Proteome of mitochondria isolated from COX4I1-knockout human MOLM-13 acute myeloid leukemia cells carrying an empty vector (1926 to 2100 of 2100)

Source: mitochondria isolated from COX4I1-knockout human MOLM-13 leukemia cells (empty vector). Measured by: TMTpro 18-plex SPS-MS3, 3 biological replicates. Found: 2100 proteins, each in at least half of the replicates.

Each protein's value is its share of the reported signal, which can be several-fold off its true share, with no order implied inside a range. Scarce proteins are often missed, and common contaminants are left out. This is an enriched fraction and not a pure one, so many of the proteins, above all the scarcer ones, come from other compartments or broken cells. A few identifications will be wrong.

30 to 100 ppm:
ACOX1 – Peroxisomal acyl-coenzyme A oxidase 1 [Q15067]
ACP1 – Low molecular weight phosphotyrosine protein phosphatase [P24666]
ACTL6A – Actin-like protein 6A [O96019]
AGA – N(4)-(beta-N-acetylglucosaminyl)-L-asparaginase [P20933]
AHCYL1 – S-adenosylhomocysteine hydrolase-like protein 1 [O43865]
ALDH16A1 – Aldehyde dehydrogenase family 16 member A1 [Q8IZ83]
ANP32A – Acidic leucine-rich nuclear phosphoprotein 32 family member A [P39687]
AP2A2 – AP-2 complex subunit alpha-2 [O94973]
APOBR – Apolipoprotein B receptor [Q0VD83]
APOE – Apolipoprotein E [P02649]
ARFGAP2 – ADP-ribosylation factor GTPase-activating protein 2 [Q8N6H7]
ARPC5L – Actin-related protein 2/3 complex subunit 5-like protein [Q9BPX5]
ATP11C – Phospholipid-transporting ATPase IG [Q8NB49]
BASP1 – Brain acid soluble protein 1 [P80723]
BCAS2 – Pre-mRNA-splicing factor SPF27 [O75934]
BRD4 – Bromodomain-containing protein 4 [O60885]
CAPRIN1 – Caprin-1 [Q14444]
CCDC167 – Coiled-coil domain-containing protein 167 [Q9P0B6]
CD109 – CD109 antigen [Q6YHK3]
CHD1L – Chromodomain-helicase-DNA-binding protein 1-like [Q86WJ1]
CHMP6 – Charged multivesicular body protein 6 [Q96FZ7]
CLNS1A – Methylosome subunit pICln [P54105]
CPSF1 – Cleavage and polyadenylation specificity factor subunit 1 [Q10570]
CTSA – Lysosomal protective protein [P10619]
DDX54 – ATP-dependent RNA helicase DDX54 [Q8TDD1]
DHRS9 – Dehydrogenase/reductase SDR family member 9 [Q9BPW9]
DNPH1 – 5-hydroxymethyl-dUMP N-hydrolase [O43598]
EBP – 3-beta-hydroxysteroid-Delta(8),Delta(7)-isomerase [Q15125]
ELAC2 – Zinc phosphodiesterase ELAC protein 2 [Q9BQ52]
ERBIN – Erbin [Q96RT1]
ERLEC1 – Endoplasmic reticulum lectin 1 [Q96DZ1]
FASTKD5 – FAST kinase domain-containing protein 5, mitochondrial [Q7L8L6]
FES – Tyrosine-protein kinase Fes/Fps [P07332]
GAR1 – H/ACA ribonucleoprotein complex subunit 1 [Q9NY12]
GGT2P – Inactive glutathione hydrolase 2 [P36268]
GIGYF2 – GRB10-interacting GYF protein 2 [Q6Y7W6]
H1-3 – Histone H1.3 [P16402]
HK1 – Hexokinase-1 [P19367]
HNRNPH3 – Heterogeneous nuclear ribonucleoprotein H3 [P31942]
IMPDH1 – Inosine-5'-monophosphate dehydrogenase 1 [P20839]
IRF8 – Interferon regulatory factor 8 [Q02556]
KPNA6 – Importin subunit alpha-7 [O60684]
MAP2K2 – Dual specificity mitogen-activated protein kinase kinase 2 [P36507]
METAP2 – Methionine aminopeptidase 2 [P50579]
MFSD10 – Major facilitator superfamily domain-containing protein 10 [Q14728]
MGST2 – Microsomal glutathione S-transferase 2 [Q99735]
MRC2 – C-type mannose receptor 2 [Q9UBG0]
MTFP1 – Mitochondrial fission process protein 1 [Q9UDX5]
MYO1B – Unconventional myosin-Ib [O43795]
MYO9B – Unconventional myosin-IXb [Q13459]
NAE1 – NEDD8-activating enzyme E1 regulatory subunit [Q13564]
NIP7 – 60S ribosome subunit biogenesis protein NIP7 homolog [Q9Y221]
NSDHL – Sterol-4-alpha-carboxylate 3-dehydrogenase, decarboxylating [Q15738]
PAFAH1B1 – Platelet-activating factor acetylhydrolase IB subunit beta [P43034]
PDF – Peptide deformylase, mitochondrial [Q9HBH1]
PLA2G4A – Cytosolic phospholipase A2 [P47712]
POLB – DNA polymerase beta [P06746]
PSMD5 – 26S proteasome non-ATPase regulatory subunit 5 [Q16401]
PTK2B – Protein-tyrosine kinase 2-beta [Q14289]
PXK – PX domain-containing protein kinase-like protein [Q7Z7A4]
RAB11FIP1 – Rab11 family-interacting protein 1 [Q6WKZ4]
RAB34 – Ras-related protein Rab-34 [Q9BZG1]
RABEP2 – Rab GTPase-binding effector protein 2 [Q9H5N1]
RNF40 – E3 ubiquitin-protein ligase BRE1B [O75150]
RNPS1 – RNA-binding protein with serine-rich domain 1 [Q15287]
RPS21 – Small ribosomal subunit protein eS21 [P63220]
SAFB2 – Scaffold attachment factor B2 [Q14151]
SCAMP2 – Secretory carrier-associated membrane protein 2 [O15127]
SEC24C – Protein transport protein Sec24C [P53992]
SEPTIN11 – Septin-11 [Q9NVA2]
SKAP2 – Src kinase-associated phosphoprotein 2 [O75563]
SLC38A10 – Solute carrier family 38 member 10 [Q9HBR0]
SNRPA1 – U2 small nuclear ribonucleoprotein A' [P09661]
SNRPD3 – Small nuclear ribonucleoprotein Sm D3 [P62318]
SNRPF – Small nuclear ribonucleoprotein F [P62306]
SNX5 – Sorting nexin-5 [Q9Y5X3]
SOAT1 – Sterol O-acyltransferase 1 [P35610]
SPECC1 – Cytospin-B [Q5M775]
SPG7 – Mitochondrial inner membrane m-AAA protease component paraplegin [Q9UQ90]
STX5 – Syntaxin-5 [Q13190]
STX6 – Syntaxin-6 [O43752]
SUPT6H – Transcription elongation factor SPT6 [Q7KZ85]
TCEA1 – Transcription elongation factor A protein 1 [P23193]
THNSL1 – Threonine synthase-like 1 [Q8IYQ7]
TIMM10B – Mitochondrial import inner membrane translocase subunit Tim10 B [Q9Y5J6]
TOR1AIP2 – Torsin-1A-interacting protein 2 [Q8NFQ8]
TP53I11 – Tumor protein p53-inducible protein 11 [O14683]
UBR4 – E3 ubiquitin-protein ligase UBR4 [Q5T4S7]
ZC3HAV1L – Zinc finger CCCH-type antiviral protein 1-like [Q96H79]

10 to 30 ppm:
ACTBL2 – Beta-actin-like protein 2 [Q562R1]
ALDOC – Fructose-bisphosphate aldolase C [P09972]
AP1G1 – AP-1 complex subunit gamma-1 [O43747]
ARRB1 – Beta-arrestin-1 [P49407]
ATP6V0A2 – V-type proton ATPase 116 kDa subunit a 2 [Q9Y487]
ATP6V0C – V-type proton ATPase 16 kDa proteolipid subunit c [P27449]
ATP6V1G1 – V-type proton ATPase subunit G 1 [O75348]
BCCIP – BRCA2 and CDKN1A-interacting protein [Q9P287]
BDH1 – D-beta-hydroxybutyrate dehydrogenase, mitochondrial [Q02338]
BOP1 – Ribosome biogenesis protein BOP1 [Q14137]
CASP1 – Caspase-1 [P29466]
CD55 – Complement decay-accelerating factor [P08174]
CD63 – CD63 antigen [P08962]
CFAP20 – Cilia- and flagella-associated protein 20 [Q9Y6A4]
CHURC1 – Protein Churchill [Q8WUH1]
CLEC11A – C-type lectin domain family 11 member A [Q9Y240]
COA6 – Cytochrome c oxidase assembly factor 6 homolog [Q5JTJ3]
COASY – Bifunctional coenzyme A synthase [Q13057]
CRNKL1 – Crooked neck-like protein 1 [Q9BZJ0]
DDX50 – ATP-dependent RNA helicase DDX50 [Q9BQ39]
DMAC2L – ATP synthase subunit s, mitochondrial [Q99766]
DNASE2 – Deoxyribonuclease-2-alpha [O00115]
DSTN – Destrin [P60981]
EBNA1BP2 – Probable rRNA-processing protein EBP2 [Q99848]
EIF3L – Eukaryotic translation initiation factor 3 subunit L [Q9Y262]
EMC10 – ER membrane protein complex subunit 10 [Q5UCC4]
ENG – Endoglin [P17813]
GAA – Lysosomal alpha-glucosidase [P10253]
GDI2 – Rab GDP dissociation inhibitor beta [P50395]
GMDS – GDP-mannose 4,6 dehydratase [O60547]
GUSB – Beta-glucuronidase [P08236]
H1-10 – Histone H1.10 [Q92522]
H2BC13 – Histone H2B type 1-L [Q99880]
HDGFL2 – Hepatoma-derived growth factor-related protein 2 [Q7Z4V5]
HNRNPLL – Heterogeneous nuclear ribonucleoprotein L-like [Q8WVV9]
HSD17B8 – (3R)-3-hydroxyacyl-CoA dehydrogenase [Q92506]
IL1RAP – Interleukin-1 receptor accessory protein [Q9NPH3]
KLC1 – Kinesin light chain 1 [Q07866]
LILRB4 – Leukocyte immunoglobulin-like receptor subfamily B member 4 [Q8NHJ6]
LSM14A – Protein LSM14 homolog A [Q8ND56]
LSS – Lanosterol synthase [P48449]
MAD2L1 – Mitotic spindle assembly checkpoint protein MAD2A [Q13257]
MBNL1 – Muscleblind-like protein 1 [Q9NR56]
MCCC1 – Methylcrotonoyl-CoA carboxylase subunit alpha, mitochondrial [Q96RQ3]
MRPS18B – Small ribosomal subunit protein mS40 [Q9Y676]
MTA1 – Metastasis-associated protein MTA1 [Q13330]
MYOF – Myoferlin [Q9NZM1]
P2RY8 – S-geranylgeranyl-glutathione receptor P2RY8 [Q86VZ1]
PACSIN2 – Protein kinase C and casein kinase substrate in neurons protein 2 [Q9UNF0]
PAFAH1B2 – Platelet-activating factor acetylhydrolase IB subunit alpha2 [P68402]
POLR2E – DNA-directed RNA polymerases I, II, and III subunit RPABC1 [P19388]
PPP1CC – Serine/threonine-protein phosphatase PP1-gamma catalytic subunit [P36873]
PPP3CB – Serine/threonine-protein phosphatase 2B catalytic subunit beta isoform [P16298]
PRKAR2A – cAMP-dependent protein kinase type II-alpha regulatory subunit [P13861]
PRPF6 – Pre-mRNA-processing factor 6 [O94906]
PSMA6 – Proteasome subunit alpha type-6 [P60900]
RAB44 – Ras-related protein Rab-44 [Q7Z6P3]
RAF1 – RAF proto-oncogene serine/threonine-protein kinase [P04049]
RBM8A – RNA-binding protein 8A [Q9Y5S9]
RDX – Radixin [P35241]
RET – Proto-oncogene tyrosine-protein kinase receptor Ret [P07949]
RPL36AL – Ribosomal protein eL42-like [Q969Q0]
RPS4Y1 – Small ribosomal subunit protein eS4, Y isoform 1 [P22090]
SART3 – Spliceosome associated factor 3, U4/U6 recycling protein [Q15020]
SEC23A – Protein transport protein Sec23A [Q15436]
SEPTIN8 – Septin-8 [Q92599]
SH3BGRL – Adapter SH3BGRL [O75368]
SHTN1 – Shootin-1 [A0MZ66]
SMARCA2 – SWI/SNF-related matrix-associated actin-dependent regulator of chromatin subfamily A member 2 [P51531]
SMARCC2 – SWI/SNF complex subunit SMARCC2 [Q8TAQ2]
SNAP29 – Synaptosomal-associated protein 29 [O95721]
SNRPD1 – Small nuclear ribonucleoprotein Sm D1 [P62314]
SRSF2 – Serine/arginine-rich splicing factor 2 [Q01130]
STX11 – Syntaxin-11 [O75558]
TAP1 – Antigen peptide transporter 1 [Q03518]
TIMM23 – Mitochondrial import inner membrane translocase subunit Tim23 [O14925]
TRMT112 – Multifunctional methyltransferase subunit TRM112-like protein [Q9UI30]
TSR1 – Pre-rRNA-processing protein TSR1 homolog [Q2NL82]
TUBGCP2 – Gamma-tubulin complex component 2 [Q9BSJ2]
UBE2M – NEDD8-conjugating enzyme Ubc12 [P61081]
USP11 – Ubiquitin carboxyl-terminal hydrolase 11 [P51784]
USP47 – Ubiquitin carboxyl-terminal hydrolase 47 [Q96K76]
YES1 – Tyrosine-protein kinase Yes [P07947]

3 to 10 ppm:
MKI67 – Proliferation marker protein Ki-67 [P46013]
PDCD6 – Programmed cell death protein 6 [O75340]
POLR2B – DNA-directed RNA polymerase II subunit RPB2 [P30876]